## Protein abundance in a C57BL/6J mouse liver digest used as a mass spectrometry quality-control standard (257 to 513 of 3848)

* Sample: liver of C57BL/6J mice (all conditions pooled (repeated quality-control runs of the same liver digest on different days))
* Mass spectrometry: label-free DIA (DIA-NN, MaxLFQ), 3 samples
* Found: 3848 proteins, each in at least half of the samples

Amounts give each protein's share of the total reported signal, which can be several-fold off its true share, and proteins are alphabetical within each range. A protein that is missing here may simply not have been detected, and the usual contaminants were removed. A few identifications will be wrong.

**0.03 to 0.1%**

| gene | protein |
| --- | --- |
| Aadac | Arylacetamide deacetylase |
| Aass | Alpha-aminoadipic semialdehyde synthase, mitochondrial |
| Abat | 4-aminobutyrate aminotransferase, mitochondrial |
| Acaa1a | 3-ketoacyl-CoA thiolase A, peroxisomal |
| Acadvl | Very long-chain specific acyl-CoA dehydrogenase, mitochondrial |
| Acin1 | Apoptotic chromatin condensation inducer in the nucleus |
| Acly | ATP-citrate synthase |
| Aco2 | Aconitate hydratase, mitochondrial |
| Acot1 | Acyl-coenzyme A thioesterase 1 |
| Acsm5 | Acyl-coenzyme A synthetase ACSM5, mitochondrial |
| Acss2 | Acetyl-coenzyme A synthetase, cytoplasmic |
| Actn1 | Alpha-actinin-1 |
| Agmat | Guanidino acid hydrolase, mitochondrial |
| Agxt2 | Alanine--glyoxylate aminotransferase 2, mitochondrial |
| Aifm1 | Apoptosis-inducing factor 1, mitochondrial |
| Ak3 | GTP:AMP phosphotransferase AK3, mitochondrial |
| Akr1a1 | Aldo-keto reductase family 1 member A1 |
| Akr1c13 | Aldo-keto reductase family 1 member C13 |
| Alad | Delta-aminolevulinic acid dehydratase |
| Aldh3a2 | Aldehyde dehydrogenase family 3 member A2 |
| Amdhd1 | Probable imidazolonepropionase |
| Anxa5 | Annexin A5 |
| Anxa6 | Annexin A6 |
| Apoa1 | Apolipoprotein A-I |
| Apoe | Apolipoprotein E |
| Aqp1 | Aquaporin-1 |
| Arf1 | ADP-ribosylation factor 1 |
| Arhgdia | Rho GDP-dissociation inhibitor 1 |
| Aspdh | Aspartate dehydrogenase domain-containing protein |
| Atp1a1 | Sodium/potassium-transporting ATPase subunit alpha-1 |
| Atp1a2 | Sodium/potassium-transporting ATPase subunit alpha-2 |
| Atp5f1d | ATP synthase F(1) complex subunit delta, mitochondrial |
| Atp5f1e | ATP synthase F(1) complex subunit epsilon, mitochondrial |
| Baat | Bile acid-CoA:amino acid N-acyltransferase |
| Cbr3 | Carbonyl reductase [NADPH] 3 |
| Cbs | Cystathionine beta-synthase |
| Ces2e | Pyrethroid hydrolase Ces2e |
| Chdh | Choline dehydrogenase, mitochondrial |
| Cisd1 | CDGSH iron-sulfur domain-containing protein 1 |
| Cmbl | Carboxymethylenebutenolidase homolog |
| Col1a1 | Collagen alpha-1(I) chain |
| Cox6b1 | Cytochrome c oxidase subunit 6B1 |
| Cryz | Quinone oxidoreductase |
| Cs | Citrate synthase, mitochondrial |
| Csad | Cysteine sulfinic acid decarboxylase |
| Ctsd | Cathepsin D |
| Cyp1a2 | Cytochrome P450 1A2 |
| Cyp2a12 | Cytochrome P450 2A12 |
| Cyp2a5 | Cytochrome P450 2A5 |
| Cyp2c29 | Cytochrome P450 2C29 |
| Cyp2c40 | Cytochrome P450 2C40 |
| Cyp2c50 | Cytochrome P450 2C50 |
| Cyp2c70 | Cytochrome P450 2C70 |
| Dars1 | Aspartate--tRNA ligase, cytoplasmic |
| Dbt | Lipoamide acyltransferase component of branched-chain alpha-keto acid dehydrogenase complex, mitochondrial |
| Dcxr | L-xylulose reductase |
| Ddost | Dolichyl-diphosphooligosaccharide--protein glycosyltransferase 48 kDa subunit |
| Decr2 | Peroxisomal 2,4-dienoyl-CoA reductase [(3E)-enoyl-CoA-producing] |
| Dhdh | Trans-1,2-dihydrobenzene-1,2-diol dehydrogenase |
| Dlat | Dihydrolipoyllysine-residue acetyltransferase component of pyruvate dehydrogenase complex, mitochondrial |
| Dld | Dihydrolipoyl dehydrogenase, mitochondrial |
| Dpys | Dihydropyrimidinase |
| Eci1 | Enoyl-CoA delta isomerase 1, mitochondrial |
| Eef1b | Elongation factor 1-beta |
| Eef1d | Elongation factor 1-delta |
| Eef1g | Elongation factor 1-gamma |
| Eftud2 | 116 kDa U5 small nuclear ribonucleoprotein component |
| Eif4a3 | Eukaryotic initiation factor 4A-III |
| Ephx1 | Epoxide hydrolase 1 |
| Etfdh | Electron transfer flavoprotein-ubiquinone oxidoreductase, mitochondrial |
| F2 | Prothrombin |
| Fads2 | Acyl-CoA 6-desaturase |
| Fdps | Farnesyl pyrophosphate synthase |
| Fh | Fumarate hydratase, mitochondrial |
| Fkbp2 | Peptidyl-prolyl cis-trans isomerase FKBP2 |
| Fmo1 | Flavin-containing monooxygenase 1 |
| Ftcd | Formimidoyltransferase-cyclodeaminase |
| Galm | Galactose mutarotase |
| Gamt | Guanidinoacetate N-methyltransferase |
| Ganab | Neutral alpha-glucosidase AB |
| Gatd3 | Glutamine amidotransferase-like class 1 domain-containing protein 3, mitochondrial |
| Gbe1 | 1,4-alpha-glucan-branching enzyme |
| Gchfr | GTP cyclohydrolase 1 feedback regulatory protein |
| Gdi2 | Rab GDP dissociation inhibitor beta |
| Glyat | Glycine N-acyltransferase |
| Gm4952 | Glycine N-acyltransferase-like protein |
| Gpi | Glucose-6-phosphate isomerase |
| Gpt | Alanine aminotransferase 1 |
| Gsta4 | Glutathione S-transferase A4 |
| Gstk1 | Glutathione S-transferase kappa 1 |
| Gsto1 | Glutathione S-transferase omega-1 |
| Gstt2 | Glutathione S-transferase theta-2 |
| Gstt3 | Glutathione S-transferase theta-3 |
| Gys2 | Glycogen [starch] synthase, liver |
| H2az1/H2az2 | Histone H2A.Z |
| Hacl1 | 2-hydroxyacyl-CoA lyase 1 |
| Hibadh | 3-hydroxyisobutyrate dehydrogenase, mitochondrial |
| Hint1 | Adenosine 5'-monophosphoramidase HINT1 |
| Hint2 | Adenosine 5'-monophosphoramidase HINT2 |
| Hmgcl | Hydroxymethylglutaryl-CoA lyase, mitochondrial |
| Hnrnpa3 | Heterogeneous nuclear ribonucleoprotein A3 |
| Hnrnpk | Heterogeneous nuclear ribonucleoprotein K |
| Hnrnpu | Heterogeneous nuclear ribonucleoprotein U |
| Hoga1 | 4-hydroxy-2-oxoglutarate aldolase, mitochondrial |
| Hsd17b13 | 17-beta-hydroxysteroid dehydrogenase 13 |
| Hsd17b6 | 17-beta-hydroxysteroid dehydrogenase type 6 |
| Iah1 | Isoamyl acetate-hydrolyzing esterase 1 homolog |
| Idh2 | Isocitrate dehydrogenase [NADP], mitochondrial |
| Isoc2a | Isochorismatase domain-containing protein 2A |
| Ivd | Isovaleryl-CoA dehydrogenase, mitochondrial |
| Khk | Ketohexokinase |
| Kmo | Kynurenine 3-monooxygenase |
| Lactb2 | Endoribonuclease LACTB2 |
| Lap3 | Cytosol aminopeptidase |
| Larp4 | La-related protein 4 |
| Lcp1 | Plastin-2 |
| Lgals9 | Galectin-9 |
| Macroh2a1 | Core histone macro-H2A.1 |
| Maob | Amine oxidase [flavin-containing] B |
| Me1 | NADP-dependent malic enzyme |
| Mettl26 | Methyltransferase-like 26 |
| Mocs1 | Molybdenum cofactor biosynthesis protein 1 |
| Mpc1 | Mitochondrial pyruvate carrier 1 |
| Msra | Mitochondrial peptide methionine sulfoxide reductase |
| Mtarc2 | Mitochondrial amidoxime reducing component 2 |
| Mtch2 | Mitochondrial carrier homolog 2 |
| Mttp | Microsomal triglyceride transfer protein large subunit |
| Mtx1 | Metaxin-1 |
| Mug1 | Murinoglobulin-1 |
| Mup18/Mup6/Mup11 | Major urinary protein 18 |
| Myh9 | Myosin-9 |
| Nat8 | N-acetyltransferase 8 |
| Ndrg2 | Protein NDRG2 |
| Ndufa13 | NADH dehydrogenase [ubiquinone] 1 alpha subcomplex subunit 13 |
| Ndufb8 | NADH dehydrogenase [ubiquinone] 1 beta subcomplex subunit 8, mitochondrial |
| Ndufs1 | NADH-ubiquinone oxidoreductase 75 kDa subunit, mitochondrial |
| Ndufs3 | NADH dehydrogenase [ubiquinone] iron-sulfur protein 3, mitochondrial |
| Nit2 | Omega-amidase NIT2 |
| Nnt | NAD(P) transhydrogenase, mitochondrial |
| Nqo2 | Ribosyldihydronicotinamide dehydrogenase [quinone] |
| Nudt7 | Peroxisomal coenzyme A diphosphatase NUDT7 |
| Numb | Protein numb homolog |
| Oat | Ornithine aminotransferase, mitochondrial |
| Pbld2 | Phenazine biosynthesis-like domain-containing protein 2 |
| Pck1 | Phosphoenolpyruvate carboxykinase, cytosolic [GTP] |
| Pdha1 | Pyruvate dehydrogenase E1 component subunit alpha, somatic form, mitochondrial |
| Pdia4 | Protein disulfide-isomerase A4 |
| Pdia6 | Protein disulfide-isomerase A6 |
| Pfn1 | Profilin-1 |
| Pgam1 | Phosphoglycerate mutase 1 |
| Pgm1 | Phosphoglucomutase-1 |
| Phb1 | Prohibitin 1 |
| Pipox | Peroxisomal sarcosine oxidase |
| Pnp | Purine nucleoside phosphorylase |
| Pon1 | Serum paraoxonase/arylesterase 1 |
| Prdx2 | Peroxiredoxin-2 |
| Psma2 | Proteasome subunit alpha type-2 |
| Psma4 | Proteasome subunit alpha type-4 |
| Psma5 | Proteasome subunit alpha type-5 |
| Psmd3 | 26S proteasome non-ATPase regulatory subunit 3 |
| Psmd8 | 26S proteasome non-ATPase regulatory subunit 8 |
| Psme1 | Proteasome activator complex subunit 1 |
| Psmg2 | Proteasome assembly chaperone 2 |
| Ptms | Parathymosin |
| Pygm | Glycogen phosphorylase, muscle form |
| Qprt | Nicotinate-nucleotide pyrophosphorylase [carboxylating] |
| Rack1 | Small ribosomal subunit protein RACK1 |
| Ran | GTP-binding nuclear protein Ran |
| Rdx | Radixin |
| Reep6 | Receptor expression-enhancing protein 6 |
| Rpl10 | Large ribosomal subunit protein uL16 |
| Rpl10a | Large ribosomal subunit protein uL1 |
| Rpl11 | Large ribosomal subunit protein uL5 |
| Rpl12 | Large ribosomal subunit protein uL11 |
| Rpl13 | Large ribosomal subunit protein eL13 |
| Rpl13a | Large ribosomal subunit protein uL13 |
| Rpl15 | Large ribosomal subunit protein eL15 |
| Rpl17 | Large ribosomal subunit protein uL22 |
| Rpl18a | Large ribosomal subunit protein eL20 |
| Rpl23 | Large ribosomal subunit protein uL14 |
| Rpl23a | Large ribosomal subunit protein uL23 |
| Rpl24 | Large ribosomal subunit protein eL24 |
| Rpl31 | Large ribosomal subunit protein eL31 |
| Rpl32 | Large ribosomal subunit protein eL32 |
| Rpl34 | Large ribosomal subunit protein eL34 |
| Rpl35 | Large ribosomal subunit protein uL29 |
| Rpl38 | Large ribosomal subunit protein eL38 |
| Rpl4 | Large ribosomal subunit protein uL4 |
| Rpl5 | Large ribosomal subunit protein uL18 |
| Rpl7a | Large ribosomal subunit protein eL8 |
| Rpl8 | Large ribosomal subunit protein uL2 |
| Rplp0 | Large ribosomal subunit protein uL10 |
| Rpn1 | Dolichyl-diphosphooligosaccharide--protein glycosyltransferase subunit 1 |
| Rps10 | Small ribosomal subunit protein eS10 |
| Rps12 | Small ribosomal subunit protein eS12 |
| Rps14 | Small ribosomal subunit protein uS11 |
| Rps16 | Small ribosomal subunit protein uS9 |
| Rps19 | Small ribosomal subunit protein eS19 |
| Rps2 | Small ribosomal subunit protein uS5 |
| Rps20 | Small ribosomal subunit protein uS10 |
| Rps21 | Small ribosomal subunit protein eS21 |
| Rps5 | Small ribosomal subunit protein uS7 |
| Rps6 | Small ribosomal subunit protein eS6 |
| Rps7 | Small ribosomal subunit protein eS7 |
| Rps8 | Small ribosomal subunit protein eS8 |
| Rpsa | Small ribosomal subunit protein uS2 |
| Sar1b | Small COPII coat GTPase SAR1B |
| Sds | L-serine dehydratase/L-threonine deaminase |
| Sephs2 | Selenide, water dikinase 2 |
| Serpina1a/Serpina1c | Alpha-1-antitrypsin 1-1 |
| Sfxn1 | Sideroflexin-1 |
| Shmt1 | Serine hydroxymethyltransferase, cytosolic |
| Shmt2 | Serine hydroxymethyltransferase, mitochondrial |
| Slc25a1 | Tricarboxylate transport protein, mitochondrial |
| Slc25a11 | Mitochondrial 2-oxoglutarate/malate carrier protein |
| Slc25a13 | Electrogenic aspartate/glutamate antiporter SLC25A13, mitochondrial |
| Slc25a20 | Mitochondrial carnitine/acylcarnitine carrier protein |
| Slc25a22 | Mitochondrial glutamate carrier 1 |
| Slc27a2 | Long-chain fatty acid transport protein 2 |
| Slc27a5 | Long-chain fatty acid transport protein 5 |
| Snd1 | Staphylococcal nuclease domain-containing protein 1 |
| Snx12 | Sorting nexin-12 |
| Spr | Sepiapterin reductase |
| Srsf3 | Serine/arginine-rich splicing factor 3 |
| Ssr1 | Translocon-associated protein subunit alpha |
| Ssr4 | Translocon-associated protein subunit delta |
| Stard10 | START domain-containing protein 10 |
| Sucla2 | Succinate--CoA ligase [ADP-forming] subunit beta, mitochondrial |
| Suclg2 | Succinate--CoA ligase [GDP-forming] subunit beta, mitochondrial |
| Suox | Sulfite oxidase, mitochondrial |
| Surf4 | Surfeit locus protein 4 |
| Taf5 | Transcription initiation factor TFIID subunit 5 |
| Taldo1 | Transaldolase |
| Tf | Serotransferrin |
| Tgm2 | Protein-glutamine gamma-glutamyltransferase 2 |
| Timm13 | Mitochondrial import inner membrane translocase subunit Tim13 |
| Timm8a1 | Mitochondrial import inner membrane translocase subunit Tim8 A |
| Tmt1b | Thiol S-methyltransferase TMT1B |
| Tpm1 | Tropomyosin alpha-1 chain |
| Ttc36 | Tetratricopeptide repeat protein 36 |
| Ttr | Transthyretin |
| Tuba4a | Tubulin alpha-4A chain |
| Tufm | Elongation factor Tu, mitochondrial |
| Uba1 | Ubiquitin-like modifier-activating enzyme 1 |
| Ube2n | Ubiquitin-conjugating enzyme E2 N |
| Ube2v1 | Ubiquitin-conjugating enzyme E2 variant 1 |
| Ugdh | UDP-glucose 6-dehydrogenase |
| Ugp2 | UTP--glucose-1-phosphate uridylyltransferase |
| Uqcrb | Cytochrome b-c1 complex subunit 7 |
| Uqcrc2 | Cytochrome b-c1 complex subunit 2, mitochondrial |
| Uqcrfs1 | Cytochrome b-c1 complex subunit Rieske, mitochondrial |
| Uqcrq | Cytochrome b-c1 complex subunit 8 |
| Vcp | Transitional endoplasmic reticulum ATPase |
| Vdac1 | Non-selective voltage-gated ion channel VDAC1 |
| Vdac3 | Non-selective voltage-gated ion channel VDAC3 |
| Ywhae | 14-3-3 protein epsilon |
| Ywhaz | 14-3-3 protein zeta/delta |